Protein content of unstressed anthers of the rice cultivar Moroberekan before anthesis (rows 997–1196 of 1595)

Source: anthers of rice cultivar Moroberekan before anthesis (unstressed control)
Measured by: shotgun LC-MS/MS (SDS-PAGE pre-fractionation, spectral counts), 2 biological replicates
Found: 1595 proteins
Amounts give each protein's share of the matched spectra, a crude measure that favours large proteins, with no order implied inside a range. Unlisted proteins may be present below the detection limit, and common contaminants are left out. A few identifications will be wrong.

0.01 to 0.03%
id,description
ABH1,Nuclear cap-binding protein subunit 1
ACA5,"Calcium-transporting ATPase 5, plasma membrane-type"
ADK-A,Adenylate kinase 3
AGO1A,Protein argonaute 1A
ALDP,"Fructose-bisphosphate aldolase, chloroplastic"
APX4,"Probable L-ascorbate peroxidase 4, peroxisomal"
APX6,"Probable L-ascorbate peroxidase 6, chloroplastic/mitochondrial"
CAB2R,"Chlorophyll a-b binding protein 2, chloroplastic"
CHI,Chalcone--flavanone isomerase
CLPB1,Chaperone protein ClpB1
COPE1,Coatomer subunit epsilon-1
CPX,"Oxygen-dependent coproporphyrinogen-III oxidase, chloroplastic"
DAPB1,"Probable 4-hydroxy-tetrahydrodipicolinate reductase 1, chloroplastic"
EXPA26,Expansin-A26
FAH,Fumarylacetoacetase
FTSH8,"ATP-dependent zinc metalloprotease FTSH 8, mitochondrial"
GDH2,"Glutamate dehydrogenase 2, mitochondrial"
GEP,"Probable glutamyl endopeptidase, chloroplastic"
GLN1-2,Glutamine synthetase cytosolic isozyme 1-2
GRXC8,Glutaredoxin-C8
GRXS1,"Monothiol glutaredoxin-S1, mitochondrial"
GRXS11,Monothiol glutaredoxin-S11
HAK2,Probable potassium transporter 2
IPP,Soluble inorganic pyrophosphatase
LOC_Os01g03760.1,expressed protein
LOC_Os01g04190.4,"transporter family protein, putative, expressed"
LOC_Os01g08410.1,"early fruit mRNA, putative, expressed"
LOC_Os01g08470.1,"retrotransposon protein, putative, unclassified, expressed"
LOC_Os01g13080.1,"60S acidic ribosomal protein, putative, expressed"
LOC_Os01g21180.1,"translation machinery-associated protein 20, putative, expressed"
LOC_Os01g24690.3,"60S ribosomal protein L23A, putative, expressed"
LOC_Os01g25460.1,"uncharacterized protein At4g06744 precursor, putative, expressed"
LOC_Os01g27520.1,"tRNA synthetases class II domain containing protein, expressed"
LOC_Os01g33300.1,"polygalacturonase, putative, expressed"
LOC_Os01g36090.1,"DNA-damage-repair/toleration protein DRT102, putative, expressed"
LOC_Os01g36930.1,"ubiquitin carboxyl-terminal hydrolase 6, putative, expressed"
LOC_Os01g37837.3,"seryl-tRNA synthetase, putative, expressed"
LOC_Os01g41550.1,"aspartic proteinase, putative, expressed"
LOC_Os01g42294.1,"inactive receptor kinase At2g26730 precursor, putative, expressed"
LOC_Os01g42520.1,expressed protein
LOC_Os01g43700.2,"cytochrome P450 72A1, putative, expressed"
LOC_Os01g46380.1,"ketol-acid reductoisomerase, chloroplast precursor, putative, expressed"
LOC_Os01g47080.1,"pyruvate kinase, putative, expressed"
LOC_Os01g49690.1,"Ser/Thr protein phosphatase family protein, putative, expressed"
LOC_Os01g51390.1,"mitochondrial-processing peptidase subunit, mitochondrial precursor, putative, expressed"
LOC_Os01g51870.1,"methyltransferase, putative, expressed"
LOC_Os01g53910.1,"dehydrogenase, putative, expressed"
LOC_Os01g61230.1,"dihydroflavonol-4-reductase, putative, expressed"
LOC_Os01g61410.3,"NADH-ubiquinone oxidoreductase, mitochondrial precursor, putative, expressed"
LOC_Os01g63800.1,"pleckstrin homology domain-containing protein, putative, expressed"
LOC_Os01g65260.1,"amidophosphoribosyltransferase, chloroplast precursor, putative, expressed"
LOC_Os01g68750.1,"adaptin, putative, expressed"
LOC_Os01g74280.1,"TGD2, putative, expressed"
LOC_Os02g02720.1,"SNARE domain containing protein, putative, expressed"
LOC_Os02g05340.2,"proteasome/cyclosome repeat containing protein, expressed"
LOC_Os02g07120.1,"HEAT repeat family protein, putative, expressed"
LOC_Os02g09450.3,"glycerophosphoryl diester phosphodiesterase family protein, putative, expressed"
LOC_Os02g10470.1,"EF hand family protein, putative, expressed"
LOC_Os02g12660.1,"protein kinase domain containing protein, putative, expressed"
LOC_Os02g13840.1,"citrate synthase, putative, expressed"
LOC_Os02g15550.2,"spermidine synthase, putative, expressed"
LOC_Os02g19924.1,"aminotransferase, classes I and II, domain containing protein, expressed"
LOC_Os02g30460.1,"uncharacterized protein MJ0304, putative, expressed"
LOC_Os02g36340.2,"riboflavin biosynthesis protein ribAB, chloroplast precursor, putative, expressed"
LOC_Os02g36600.1,"aldose 1-epimerase, putative, expressed"
LOC_Os02g37862.1,"60S ribosomal protein L6, putative, expressed"
LOC_Os02g37910.1,expressed protein
LOC_Os02g39550.1,"calcium-binding mitochondrial protein anon-60Da, putative, expressed"
LOC_Os02g39600.1,"outer envelope protein, putative, expressed"
LOC_Os02g43830.1,"3-isopropylmalate dehydratase small subunit 2, putative, expressed"
LOC_Os02g48620.1,"tetratricopeptide repeat, putative, expressed"
LOC_Os02g49420.1,"fasciclin-like arabinogalactan precursor protein, putative, expressed"
LOC_Os02g50140.1,"caleosin related protein, putative, expressed"
LOC_Os02g50350.2,"dihydroorotate dihydrogenase protein, putative, expressed"
LOC_Os02g53860.1,"OsSub22 - Putative Subtilisin homologue, expressed"
LOC_Os02g57640.1,"KH domain containing protein, putative, expressed"
LOC_Os02g58300.1,expressed protein
LOC_Os03g01750,"dual specificity protein phosphatase, putative, expressed"
LOC_Os03g03350,"polygalacturonase, putative, expressed"
LOC_Os03g03450,"anthranilate phosphoribosyltransferase, chloroplast precursor, putative, expressed"
LOC_Os03g04220,"glutathione S-transferase, putative, expressed"
LOC_Os03g10469,"glycosyl hydrolase family 10 protein, putative, expressed"
LOC_Os03g10940,"casein kinase II subunit alpha-2, putative, expressed"
LOC_Os03g11060,"MFP1 attachment factor 1, putative, expressed"
LOC_Os03g12230,"caleosin related protein, putative, expressed"
LOC_Os03g17030,"polyadenylate-binding protein, putative, expressed"
LOC_Os03g19690,expressed protein
LOC_Os03g20860,expressed protein
LOC_Os03g21490,"ABC transporter, ATP-binding protein, putative, expressed"
LOC_Os03g27320,"steroid binding protein, putative, expressed"
LOC_Os03g31170,"inosine-uridine preferring nucleoside hydrolase family protein, putative, expressed"
LOC_Os03g31400,"U-box domain-containing protein, putative, expressed"
LOC_Os03g38390,"GDSL-like lipase/acylhydrolase, putative, expressed"
LOC_Os03g47790,"transposon protein, putative, unclassified, expressed"
LOC_Os03g48260,expressed protein
LOC_Os03g53800,"periplasmic beta-glucosidase precursor, putative, expressed"
LOC_Os03g55350,"OsSub31 - Putative Subtilisin homologue, expressed"
LOC_Os03g60740,expressed protein
LOC_Os03g62490,"prohibitin-2, putative, expressed"
LOC_Os04g01240.1,"serine-type peptidase, putative, expressed"
LOC_Os04g14710.2,"flavin-containing monooxygenase family protein, putative, expressed"
LOC_Os04g16740.1,"ATP synthase subunit alpha, putative, expressed"
LOC_Os04g26190.1,"pollen allergen, putative, expressed"
LOC_Os04g26841.1,"importin-8, putative, expressed"
LOC_Os04g37690.1,"RNA recognition motif containing protein, putative, expressed"
LOC_Os04g38390.1,"wound/stress protein, putative, expressed"
LOC_Os04g50820.1,"oligopeptide transporter, putative, expressed"
LOC_Os04g51910.1,"proteasome/cyclosome repeat containing protein, expressed"
LOC_Os04g55040.1,"vacuolar ATP synthase subunit D 1, putative, expressed"
LOC_Os04g55060.1,"3-oxoacyl-synthase III, chloroplast precursor, putative, expressed"
LOC_Os04g56070.1,"COP9 signalosome complex subunit 5b, putative, expressed"
LOC_Os04g56646.1,"MEE34, putative, expressed"
LOC_Os04g58110.1,"pyruvate kinase, putative, expressed"
LOC_Os05g04520.1,"protein kinase, putative, expressed"
LOC_Os05g11910.1,"GDSL-like lipase/acylhydrolase, putative, expressed"
LOC_Os05g24770.1,"reticulon domain containing protein, putative, expressed"
LOC_Os05g33260.2,"1-5-phosphoribosyl-5-5-phosphoribosylaminomethylideneaminoimidazole-4-carboxamide isomerase, chloroplast precursor, putative, expressed"
LOC_Os05g36260.1,"soluble inorganic pyrophosphatase, putative, expressed"
LOC_Os05g37120.1,"sec23/Sec24 zinc finger family protein, expressed"
LOC_Os05g37330.1,"60S acidic ribosomal protein, putative, expressed"
LOC_Os05g37700.1,"periplasmic beta-glucosidase precursor, putative, expressed"
LOC_Os05g38170.1,"phosphoribosyl transferase, putative, expressed"
LOC_Os05g51750.1,"aspartyl protease family protein, putative, expressed"
LOC_Os06g01490.1,"monocopper oxidase, putative, expressed"
LOC_Os06g06980.1,"caffeoyl-CoA O-methyltransferase, putative, expressed"
LOC_Os06g11090.1,"CXE carboxylesterase, putative, expressed"
LOC_Os06g11130.1,"gibberellin receptor GID1L2, putative, expressed"
LOC_Os06g13650.3,"alpha-mannosidase 2, putative, expressed"
LOC_Os06g34690.1,"T-complex protein, putative, expressed"
LOC_Os06g36240.1,"POEI21 - Pollen Ole e I allergen and extensin family protein precursor, expressed"
LOC_Os06g39050.1,"syntaxin, putative, expressed"
LOC_Os06g40620.2,"SNF7 domain containing protein, putative, expressed"
LOC_Os06g43760.1,"tRNA synthetase class I, putative, expressed"
LOC_Os06g46600.1,"DnaK family protein, putative, expressed"
LOC_Os06g47330.1,"dynamin family protein, putative, expressed"
LOC_Os06g48020.1,"peroxidase precursor, putative, expressed"
LOC_Os07g01260.2,"la domain containing protein, expressed"
LOC_Os07g06950.1,"ubiquitin carboxyl-terminal hydrolase, putative, expressed"
LOC_Os07g08030.1,"ribose-5-phosphate isomerase A, putative, expressed"
LOC_Os07g08960.1,"RNA recognition motif containing protein, expressed"
LOC_Os07g25420.1,"26S proteasome non-ATPase regulatory subunit 8, putative, expressed"
LOC_Os07g39070.1,"5-formyltetrahydrofolate cyclo-ligase, putative, expressed"
LOC_Os07g39560.3,"RNA recognition motif containing protein, putative, expressed"
LOC_Os07g39620.1,"C2 domain containing protein, putative, expressed"
LOC_Os07g42170.1,"60S ribosomal protein, putative, expressed"
LOC_Os07g42632.3,"folic acid synthesis protein, putative, expressed"
LOC_Os07g43470.1,"GTP-binding protein, putative, expressed"
LOC_Os07g43820.1,"glycosyl hydrolase, putative, expressed"
LOC_Os07g47700.1,"NAD dependent epimerase/dehydratase family domain containing protein, expressed"
LOC_Os07g47820.1,"acyl-CoA dehydrogenase family member 10, putative, expressed"
LOC_Os07g48460.1,"stress responsive protein, putative, expressed"
LOC_Os08g06450.1,"cytidylyltransferase domain containing protein, expressed"
LOC_Os08g09100.1,"RNA recognition motif containing protein, putative, expressed"
LOC_Os08g12600.1,expressed protein
LOC_Os08g23730.1,"class I glutamine amidotransferase, putative, expressed"
LOC_Os08g25090.2,"co-chaperone GrpE protein, putative, expressed"
LOC_Os08g37444.4,"signal recognition particle receptor, putative, expressed"
LOC_Os08g41730.1,"peptidase, T1 family, putative, expressed"
LOC_Os09g04670.1,"DAG protein, chloroplast precursor, putative, expressed"
LOC_Os09g08430.1,"ribosomal protein L22, putative, expressed"
LOC_Os09g31458.1,expressed protein
LOC_Os09g32968.2,"emp24/gp25L/p24 family protein, putative, expressed"
LOC_Os09g33800.2,"arabinogalactan protein, putative, expressed"
LOC_Os09g33986.2,"peptidase, T1 family, putative, expressed"
LOC_Os09g36800.1,"3-dehydroquinate synthase, putative, expressed"
LOC_Os09g39570.1,"beta-amylase, putative, expressed"
LOC_Os09g39950.1,"POEI23 - Pollen Ole e I allergen and extensin family protein precursor, expressed"
LOC_Os10g34180,"transcription factor BTF3, putative, expressed"
LOC_Os10g40110,"GTP binding protein, putative, expressed"
LOC_Os10g42420,"GTPase-activating protein, putative, expressed"
LOC_Os10g42439,"heat shock protein DnaJ, putative, expressed"
LOC_Os10g42540,expressed protein
LOC_Os11g03730,"alpha-N-arabinofuranosidase A, putative, expressed"
LOC_Os11g07922,"short chain dehydrogenase/reductase protein, putative, expressed"
LOC_Os11g09329,"VHS and GAT domain containing protein, expressed"
LOC_Os11g11020,"DAG protein, chloroplast precursor, putative, expressed"
LOC_Os11g14950,"ACT domain containing protein, expressed"
LOC_Os11g37560,expressed protein
LOC_Os11g39650,"WD domain, G-beta repeat domain containing protein, expressed"
LOC_Os12g03470,"alpha-N-arabinofuranosidase A, putative, expressed"
LOC_Os12g07220,"bacterial transferase hexapeptide domain containing protein, expressed"
LOC_Os12g33958.1,"NADH-ubiquinone oxidoreductase 49 kDa subunit, putative, expressed"
LOC_Os12g39860,"phosphoribosyl transferase, putative, expressed"
MCCA,"Methylcrotonoyl-CoA carboxylase subunit alpha, mitochondrial"
MPK16,Mitogen-activated protein kinase 16
NCBP,Eukaryotic translation initiation factor NCBP
Os01g0270100,Cysteine proteinase inhibitor 12
Os01g0866200,Histone H3.2
Os02g0506500,Ubiquitin-like modifier-activating enzyme 5
Os05g0155601,Importin subunit alpha-1b
Os06g0167600,Proteasome subunit alpha type-4-2
Os12g0604600,Protein ROOT HAIR DEFECTIVE 3 homolog 1
OST3,Probable dolichyl-diphosphooligosaccharide--protein glycosyltransferase subunit 3
PIP2-1,Probable aquaporin PIP2-1
PLIM2B,LIM domain-containing protein PLIM2b
RPS7,Small ribosomal subunit protein eS7
SG12,Large ribosomal subunit protein uL16y
SPS2,Probable sucrose-phosphate synthase 2
UMPS1,Uridine 5'-monophosphate synthase
VDAC4,Mitochondrial outer membrane protein porin 4